== Mus musculus Rplp2, Large ribosomal subunit protein P2 (entries 1 to 208 of 626) ==

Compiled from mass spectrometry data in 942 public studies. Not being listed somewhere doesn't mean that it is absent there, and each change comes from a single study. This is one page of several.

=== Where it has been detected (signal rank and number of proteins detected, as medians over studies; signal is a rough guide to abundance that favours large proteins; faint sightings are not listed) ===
* liver-recruited macrophages: no. 13 of 4600 (1 study)
* hepatoma cells: no. 18 of 8600 (1 study)
* peritoneal macrophages: no. 21 of 6800 (1 study)
* pancreatic cancer organoids: no. 20 of 5100 (1 study)
* hematopoietic progenitor cells: no. 23 of 6600 (1 study)
* Renca cells: no. 9 of 920 (1 study)
* preCFU-E bone marrow progenitors: no. 21 of 4400 (1 study)
* lung adenocarcinoma cells: no. 26 of 5500 (1 study)
* mini-oocytes: no. 28 of 6000 (1 study)
* Hoxb8 progenitor cells: no. 25 of 4800 (1 study)
* intestinal crypt (Paneth cell-enriched): no. 12 of 1000 (1 study)
* small cell lung cancer cells: no. 31 of 5700 (1 study)
* Hepa 1-6 cells: no. 32 of 6100 (2 studies, 22 to 43)
* pancreatic cancer cells: no. 35 of 7100 (1 study)
* pluripotent stem cells: no. 38 of 7000 (1 study)
* renal proximal tubule cells: no. 22 of 2000 (1 study)
* BMA3.1A7 cells: no. 40 of 5500 (1 study)
* neuroblastoma tumor: no. 54 of 8200 (2 studies, 42 to 66)
* splenic red pulp macrophages: no. 49 of 6400 (1 study)
* preMegE bone marrow progenitors: no. 44 of 4200 (1 study)
* mast cells: no. 55 of 6600 (1 study)
* C2C12 myotubes: no. 42 of 3800 (3 studies, 36 to 91)
* embryonic stem cells: no. 50 of 4900 (26 studies, middle half 33 to 100)
* activated T cells: no. 34 of 2300 (1 study)
* fetal liver HSPCs: no. 47 of 3800 (1 study)
* hippocampal CA pyramidal cell layer: no. 49 of 3800 (1 study)
* Paneth cells: no. 55 of 4600 (1 study)
* BV-2 cells: no. 65 of 6000 (5 studies, 25 to 100)
* spleen T cells: no. 49 of 3300 (1 study)
* large intestine: no. 75 of 7300 (1 study)
* small intestine: no. 69 of 6000 (2 studies, 18 to 120)
* natural killer cells: no. 60 of 4600 (2 studies, 58 to 63)
* 3T3-L1 adipocytes: no. 49 of 3000 (1 study)
* pancreatic epithelial cells: no. 66 of 5400 (1 study)
* orthotopic ovarian tumor: no. 29 of 930 (1 study)
* pancreatic beta cells: no. 50 of 2700 (2 studies, 34 to 66)
* Neuro-2a cells: no. 72 of 5200 (4 studies, 31 to 300)
* pelvis: no. 79 of 6100 (1 study)
* prostate: no. 56 of 3100 (2 studies, 54 to 59)
* Paneth cells (Mus musculus with Salmonella enterica): no. 70 of 4600 (1 study)
* pre-B cells: no. 60 of 3000 (2 studies, 54 to 65)
* cytotoxic T cells: no. 90 of 6600 (5 studies, 37 to 120)
* dentate gyrus granule cell layer: no. 68 of 3700 (1 study)
* Hoxb8-derived macrophages: no. 80 of 5100 (2 studies, 65 to 96)
* cecal submucosal edema: no. 51 of 2100 (1 study)
* forearm bone: no. 90 of 6400 (1 study)
* splenic marginal zone B cells: no. 79 of 4900 (1 study)
* MIN6 cells: no. 85 of 5600 (2 studies, 50 to 120)
* intestinal organoids: no. 77 of 4600 (3 studies, 63 to 89)
* marginal zone B cells: no. 80 of 4900 (1 study)
* granulosa cells: no. 65 of 3200 (1 study)
* NIH-3T3 cells: no. 78 of 4300 (9 studies, middle half 56 to 98)
* intestinal villus: no. 39 of 1000 (1 study)
* iKras PDAC cells: no. 88 of 5100 (1 study)
* bone marrow stromal cells: no. 35 of 800 (1 study)
* CD8+ T cells: no. 98 of 6100 (14 studies, middle half 39 to 210)
* peritoneal exudate cells: no. 87 of 4700 (1 study)
* superior mesenteric artery: no. 64 of 2400 (1 study)
* oocytes and preimplantation embryos: no. 67 of 2600 (1 study)
* C2C12 myoblasts: no. 56 of 1700 (1 study)
* stomach: no. 120 of 7700 (3 studies, 90 to 250)
* MutuDC cells: no. 110 of 6400 (1 study)
* bone marrow: no. 72 of 2600 (5 studies, 29 to 600)
* pericytes: no. 100 of 5000 (1 study)
* bone marrow pro/pre-B cells: no. 95 of 4200 (1 study)
* RAW264.7 cells: no. 94 of 3800 (6 studies, 21 to 170)
* blood progenitor cells: no. 140 of 8300 (1 study)
* paw skin: no. 130 of 6900 (2 studies, 120 to 130)
* gonadal adipose tissue: no. 120 of 6400 (1 study)
* AML12 cells: no. 100 of 4100 (3 studies, 55 to 160)
* astrocytes: no. 130 of 6800 (2 studies, 56 to 210)
* spermatocytes: no. 140 of 7000 (1 study)
* C2C12 cells: no. 120 of 4900 (3 studies, 38 to 170)
* pancreatic islets: no. 120 of 5500 (7 studies, 29 to 1700)
* RIL-175 cells: no. 74 of 1900 (1 study)
* round spermatids: no. 130 of 6100 (2 studies, 46 to 220)
* AML cells: no. 130 of 5600 (1 study)
* kidney abscess (Mus musculus with Staphylococcus aureus): no. 79 of 2100 (1 study)
* macrophages: no. 130 of 5500 (2 studies, 98 to 160)
* intestinal epithelial cells: no. 150 of 7300 (1 study)
* peritoneal mast cells: no. 120 of 4700 (1 study)
* blastocyst: no. 120 of 4200 (5 studies, 35 to 320)
* activated B cells: no. 160 of 7800 (2 studies, 110 to 200)
* abscess interface (Mus musculus with Staphylococcus aureus): no. 84 of 2200 (1 study)
* LSK hematopoietic stem and progenitor cells: no. 70 of 1500 (1 study)
* muscle satellite cells: no. 94 of 2700 (1 study)
* Pfa1 cells: no. 120 of 4100 (1 study)
* KPK cells: no. 110 of 3700 (1 study)
* kidney medullary cells: no. 120 of 4200 (1 study)
* thymus: no. 170 of 7800 (3 studies, 100 to 250)
* cardiac outflow tract: no. 160 of 6200 (1 study)
* bone marrow-derived macrophages (Mus musculus with Mycobacterium avium): no. 91 of 2100 (1 study)
* embryonic cerebral cortex: no. 150 of 6200 (2 studies, 110 to 200)
* muscle stem cells: no. 150 of 5900 (2 studies, 99 to 210)
* subcutaneous white adipose tissue: no. 160 of 6100 (3 studies, 120 to 1100)
* GT1-7 cells: no. 120 of 3700 (1 study)
* neocortex: no. 150 of 5100 (1 study)
* embryonic fibroblasts: no. 150 of 4800 (26 studies, middle half 56 to 290)
* gonadal white adipocytes: no. 180 of 7600 (1 study)
* spleen: no. 160 of 6100 (13 studies, middle half 75 to 270)
* Ba/F3 cells: no. 150 of 4900 (3 studies, 74 to 170)
* dorsal root ganglion: no. 190 of 7900 (3 studies, 120 to 400)
* colon epithelium (Mus musculus with Citrobacter rodentium): no. 170 of 6300 (1 study)
* mIMCD-3 cells: no. 160 of 5100 (2 studies, 79 to 230)
* splenic CD4+ T cells: no. 91 of 1700 (1 study)
* primary myoblasts: no. 160 of 5000 (2 studies, 130 to 190)
* muscle-tendon junction: no. 130 of 3400 (1 study)
* calvaria: no. 160 of 4600 (1 study)
* full-grown oocytes: no. 130 of 3200 (2 studies, 110 to 150)
* Hoxb8-derived neutrophils: no. 150 of 3900 (1 study)
* J774A.1 cells: no. 130 of 3200 (2 studies, 49 to 220)
* NCU10K cells: no. 140 of 3600 (1 study)
* colonic mucus: no. 95 of 1500 (1 study)
* RAW264.7 cells (Mus musculus with Streptococcus suis): no. 130 of 2800 (1 study)
* head: no. 190 of 5800 (1 study)
* calvarial osteoblasts: no. 170 of 4800 (1 study)
* activated splenocytes: no. 180 of 5000 (1 study)
* pancreas: no. 110 of 1800 (6 studies, 37 to 570)
* forepaw: no. 150 of 3500 (1 study)
* immortalized bone marrow-derived macrophages: no. 170 of 4400 (5 studies, 47 to 340)
* anterior presomitic mesoderm: no. 230 of 7500 (1 study)
* lineage-negative bone marrow cells: no. 160 of 4000 (1 study)
* cortical cultures: no. 140 of 2700 (2 studies, 52 to 220)
* somites: no. 230 of 7500 (1 study)
* intestinal dendritic cells: no. 65 of 580 (1 study)
* cortical neurons: no. 190 of 4900 (9 studies, middle half 120 to 420)
* back skin: no. 160 of 3600 (1 study)
* testis: no. 190 of 4800 (10 studies, middle half 140 to 670)
* γδT17 cells: no. 220 of 6100 (1 study)
* bone marrow inflammatory monocytes: no. 230 of 6700 (1 study)
* gastruloids: no. 200 of 5000 (1 study)
* Y1 cells: no. 160 of 3400 (1 study)
* fibroblasts: no. 240 of 6400 (2 studies, 79 to 390)
* leukemia stem cells: no. 240 of 6100 (2 studies, 120 to 350)
* intestinal smooth muscle: no. 94 of 960 (1 study)
* cardiac endothelial cells: no. 140 of 2100 (1 study)
* spinal cord macrophages: no. 280 of 8400 (1 study)
* KP-1 cells: no. 190 of 3600 (1 study)
* neural progenitor cells: no. 150 of 2400 (3 studies, 140 to 180)
* B16-F10 cells: no. 270 of 7400 (1 study)
* saliva: no. 170 of 2700 (1 study)
* adipose tissue: no. 260 of 6500 (1 study)
* LM3 cells: no. 250 of 5800 (1 study)
* bEnd.3 cells: no. 240 of 5300 (2 studies, 46 to 430)
* posterior presomitic mesoderm: no. 280 of 7400 (1 study)
* IMG microglial cells: no. 300 of 7700 (2 studies, 100 to 490)
* E0771 cells: no. 260 of 6000 (1 study)
* inhibitory forebrain neurons: no. 210 of 3800 (1 study)
* skin: no. 180 of 2600 (4 studies, 93 to 340)
* cecum: no. 220 of 4200 (1 study)
* lens: no. 190 of 3100 (2 studies, 150 to 240)
* femur: no. 210 of 3700 (2 studies, 64 to 360)
* CD4+ T cells: no. 280 of 6100 (9 studies, middle half 73 to 950)
* cultured microglia: no. 300 of 7000 (1 study)
* osteoclasts: no. 210 of 3400 (1 study)
* submandibular gland: no. 220 of 3900 (1 study)
* sublingual gland: no. 230 of 3900 (1 study)
* MPC3 cells: no. 190 of 2500 (1 study)
* lung fibroblasts: no. 320 of 7100 (1 study)
* bone marrow-derived macrophages: no. 230 of 3600 (13 studies, middle half 120 to 260)
* colon: no. 220 of 3300 (12 studies, middle half 170 to 340)
* cortical cultures (Mus musculus with Human alphaherpesvirus 1): no. 250 of 4100 (1 study)
* cancer-associated fibroblasts: no. 290 of 5500 (1 study)
* bone marrow-derived dendritic cells: no. 210 of 2900 (2 studies, 110 to 320)
* neural stem cells: no. 240 of 3600 (4 studies, 24 to 450)
* hematopoietic stem cells: no. 160 of 1500 (3 studies, 110 to 390)
* J774A.1 cells (Mus musculus with Mycobacterium smegmatis): no. 85 of 430 (1 study)
* tail tendon: no. 200 of 2300 (1 study)
* cerebral microvessels: no. 200 of 2300 (1 study)
* kidney tubules: no. 330 of 6100 (2 studies, 250 to 410)
* lung tumor-derived cells: no. 180 of 1800 (1 study)
* olfactory bulb: no. 300 of 4800 (2 studies, 280 to 310)
* heart endothelial cells: no. 120 of 820 (1 study)
* colon absorptive progenitor cells: no. 180 of 1600 (1 study)
* spermatogonia: no. 350 of 5900 (2 studies, 110 to 600)
* colon epithelial cells: no. 320 of 4700 (5 studies, 36 to 1100)
* colon crypt stem cells: no. 190 of 1600 (1 study)
* hepatocytes: no. 290 of 3900 (5 studies, 45 to 1800)
* T-cell blasts: no. 300 of 4100 (1 study)
* liver: no. 320 of 4500 (96 studies, middle half 150 to 680)
* lung endothelial cells: no. 140 of 900 (1 study)
* intestine: no. 380 of 6000 (4 studies, 44 to 1600)
* brain endothelial cells: no. 300 of 3700 (6 studies, 110 to 650)
* cerebellum: no. 290 of 3600 (11 studies, middle half 240 to 530)
* hippocampal neurons: no. 420 of 7300 (2 studies, 410 to 430)
* CGR8 cells: no. 380 of 6000 (1 study)
* frontal cortex: no. 320 of 4200 (3 studies, 180 to 1800)
* ileum: no. 200 of 1600 (3 studies, 33 to 330)
* skeletal muscle endothelial cells: no. 140 of 810 (1 study)
* kidney cortex: no. 210 of 1700 (2 studies, 120 to 310)
* blood basophils: no. 320 of 3700 (1 study)
* midbrain: no. 370 of 5100 (1 study)
* lung: no. 370 of 5000 (22 studies, middle half 180 to 660)
* colon enterocytes: no. 200 of 1500 (1 study)
* cornea: no. 160 of 880 (1 study)
* distal colon: no. 410 of 6000 (1 study)
* gastrocnemius muscle: no. 310 of 3400 (5 studies, 190 to 620)
* sciatic nerve: no. 400 of 5500 (6 studies, 240 to 640)
* glomeruli: no. 530 of 9700 (1 study)
* mammary tumor cells: no. 280 of 2800 (2 studies, 54 to 510)
* MC3T3 cells: no. 120 of 480 (1 study)
* bone marrow-derived dendritic cells (Mus musculus with Murine coronavirus): no. 280 of 2600 (1 study)
* Hoxb8-FL cells: no. 280 of 2600 (1 study)
* glomerulus: no. 360 of 4200 (5 studies, 250 to 740)
* CLU177 cells: no. 360 of 4100 (1 study)
* mixed forebrain culture: no. 320 of 3300 (1 study)
* neural retina: no. 440 of 6200 (2 studies, 290 to 590)
* alveolar macrophages: no. 360 of 4000 (1 study)